Trim65 (E3 ubiquitin-protein ligase TRIM65) in Mus musculus

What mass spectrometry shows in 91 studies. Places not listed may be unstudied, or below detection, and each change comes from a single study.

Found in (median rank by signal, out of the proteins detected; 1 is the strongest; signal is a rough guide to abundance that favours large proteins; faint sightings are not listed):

visceral adipose tissue [#1100 of 8700 (1 study)]
subcutaneous adipose tissue [#1200 of 8700 (1 study)]
reticulocytes [#880 of 2500 (1 study)]
spinal cord macrophages [#1900 of 8400 (1 study)]
fetal liver HSPCs [#1600 of 3800 (1 study)]
brown adipose tissue [#2300 of 6300 (2 studies, 1500 to 3000)]
glomerulus [#2300 of 6300 (1 study)]
spleen T cells [#1700 of 3300 (1 study)]
naive CD4+ T cells [#1900 of 4200 (2 studies, 1800 to 2100)]
peritoneal mast cells [#2200 of 4700 (1 study)]
kidney glomerulus [#3000 of 8800 (1 study)]
mesangial cells [#2000 of 3500 (1 study)]
glomerular endothelial cells [#2300 of 4000 (1 study)]
peritoneal macrophages [#3000 of 6800 (1 study)]
natural killer cells [#2600 of 4600 (1 study)]
peritoneal exudate cells [#2700 of 4700 (1 study)]
marginal zone B cells [#2700 of 4900 (1 study)]
splenic marginal zone B cells [#2700 of 4900 (1 study)]
spleen B cells [#3000 of 5900 (2 studies, 2700 to 3400)]
B cells [#3300 of 6800 (2 studies, 2600 to 4000)]
CD8+ T cells [#3300 of 6800 (5 studies, 1900 to 4200)]
glomeruli [#4000 of 9700 (1 study)]
induced regulatory T cells [#2500 of 3800 (1 study)]
ileum [#3300 of 6100 (1 study)]
naive CD8+ T cells [#2900 of 4700 (2 studies, 2200 to 3600)]
activated CD4+ T cells [#2900 of 4400 (1 study)]
microglia [#3600 of 7000 (5 studies, 1600 to 5200)]
cultured microglia [#3600 of 7000 (1 study)]
activated B cells [#4000 of 7800 (2 studies, 3600 to 4300)]
immortalized bone marrow-derived macrophages [#3200 of 5100 (1 study)]
brain endothelial cells [#3300 of 5500 (1 study)]
CD4+ T cells [#3800 of 7100 (5 studies, 2800 to 5100)]
brain [#4100 of 8200 (2 studies, 1600 to 6600)]
liver [#4000 of 7500 (6 studies, 2900 to 5800)]
distal colon [#3700 of 6000 (1 study)]
forebrain [#4200 of 7600 (1 study)]
E0771 cells [#3700 of 6000 (1 study)]
proximal colon [#3800 of 5900 (1 study)]
small intestine [#4100 of 6900 (1 study)]
AML cells [#3700 of 5600 (1 study)]
preosteoclasts [#3700 of 5600 (1 study)]
bone marrow-derived macrophages [#4200 of 7000 (2 studies)]
lung tumor [#3700 of 5500 (1 study)]
subcutaneous white adipose tissue [#4200 of 6900 (2 studies, 3500 to 4900)]
lung [#4400 of 7300 (6 studies, 1800 to 5900)]
thymus [#4700 of 8000 (1 study)]
small cell lung cancer cells [#4000 of 5700 (1 study)]
cytotoxic T cells [#4400 of 6800 (3 studies, 3900 to 4600)]
splenic red pulp macrophages [#4300 of 6400 (1 study)]
spleen [#5000 of 8300 (5 studies, 2700 to 6000)]
hematopoietic progenitor cells [#4500 of 6600 (1 study)]
ML-1 cells [#4700 of 7000 (1 study)]
pancreatic cancer cells [#4700 of 7100 (1 study)]
blood progenitor cells [#5100 of 8300 (1 study)]
kidney [#5800 of 11000 (1 study)]
thoracic aorta [#5100 of 7900 (1 study)]
colon epithelial cells [#4900 of 7300 (2 studies, 4800 to 5100)]
stomach [#5200 of 7700 (1 study)]
BV-2 cells [#5300 of 8100 (1 study)]
colon [#5800 of 8800 (3 studies, 3700 to 6400)]
IMG microglial cells [#5600 of 8100 (1 study)]

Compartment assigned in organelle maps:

cytoplasm [liver]

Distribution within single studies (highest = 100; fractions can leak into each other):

cultured microglia 100, microglia 93, BV-2 cells 26

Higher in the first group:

primary B cells from mouse lymph nodes; MYCi361 vs untreated, both activated: 1.8-fold (n=3)
mouse EPP2 pancreatic cancer cells with doxycycline-induced Cas9; Elp3 knockout vs control, both DMSO: 1.6-fold (n=5)
mouse EPP2 pancreatic cancer cells with doxycycline-induced Cas9; Ctu1 knockout vs control, both with 50 nM rapamycin: 1.7-fold (n=5)
mouse EPP2 pancreatic cancer cells with doxycycline-induced Cas9; Elp3 knockout vs control, both with 50 nM rapamycin: 1.9-fold (n=5)
cytoplasmic fraction of livers from 3-month-old C57BL/6 mice; hepatocyte-specific Atg7 knockout vs control: 2-fold
mouse MH22a hepatoma cells; tirapazamine-resistant subline (kept in 5 µM tirapazamine) vs parental line: 1.9-fold (n=3)
back skin of adult mice; imiquimod with vehicle gel vs vehicle gel only: 1.8-fold (n=6)
spleen of C57BL/6J mice; 4 weeks vs 1 week of age: 2.4-fold (n=10)

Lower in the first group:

primary B cells from mouse lymph nodes, activated in culture; LPS + IL-4 stimulation vs naive: 1.8-fold (n=3)
primary B cells from mouse lymph nodes; activated vs naive: 1.9-fold (n=3)
CD19+ B cells sorted from lymph nodes of adult C57BL/6 mice; LPS and IL-4 (24 h) vs naive: 1.9-fold (n=3)
splenic CD23+ B cells from mice, purified and stimulated in vitro; TLR9 ligand added vs none, in Rock1 knockout B cells stimulated with anti-IgM and anti-CD40: 1.4-fold (n=4)
B cells purified from lymph nodes of adult C57BL/6 mice; anti-CD40 + IL-4 (40 h) vs naive: 2.3-fold (n=3)
B cells purified from lymph nodes of adult C57BL/6 mice; anti-IgM (40 h) vs naive: 6.1-fold (n=3)
B cells purified from lymph nodes of adult C57BL/6 mice; anti-IgM + anti-CD40 (40 h) vs naive: 5.3-fold (n=3)
B cells purified from lymph nodes of adult C57BL/6 mice; anti-IgM + anti-CD40 + IL-4 (40 h) vs naive: 6.1-fold (n=3)
B cells purified from lymph nodes of adult C57BL/6 mice; anti-IgM + IL-4 (40 h) vs naive: 5-fold (n=3)
CD8+ T cells from wild-type mice; CD3/CD28 stimulation for 48 h vs not stimulated, Foxk1 knockout: 3.5-fold (n=4)
EpCAM+ colonic epithelial cells sorted from distal colon of C57BL/6 mice; wild-type C. rodentium-attached cells (6 dpi) vs uninfected: 1.7-fold (n=3)
EpCAM+ colonic epithelial cells sorted from distal colon of C57BL/6 mice; CRM12 C. rodentium-attached cells (6 dpi) vs uninfected: 1.7-fold (n=3)
liver of mice; liver-specific Lonp1 knockout vs wild type: 1.8-fold (n=3)
lungs of adult mice with doxycycline-inducible Nedd4-2 deletion in lung epithelial cells and littermate controls; Nedd4-2 conditional knockout vs control, both on vehicle food: 1.6-fold (n=8)
CD11b-positive microglia isolated from cerebrum of mice; APP NL-G-F knock-in vs wild type, 12 months old: 1.7-fold (n=3)
phagosomes isolated from RAW264.7 mouse macrophages; IFN-γ activation vs resting: 3.6-fold (n=3)
RAW264.7-Dox-Cas9 mouse macrophage cells with Cas9 induced by doxycycline; LPS vs untreated, in ROSA control knockout cells: 1.8-fold (n=3)
right ventricle of mice; Pkp2 conditional knockout vs control: 1.4-fold (n=5)

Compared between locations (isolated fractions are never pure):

Mus musculus; cTECs vs mTECs: 1.5-fold lower (n=3)
Mus musculus; pDC vs cDC1: quantified only in pDC (n=4)
Mus musculus; podocytes vs endothelial cells: quantified only in endothelial (n=5)

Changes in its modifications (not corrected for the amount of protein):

S89 phosphorylation (Q8BFW4): mouse Ba/F3 pro-B cells expressing JAK2; EPO vs untreated, wild-type JAK2: 1.9-fold higher (n=4)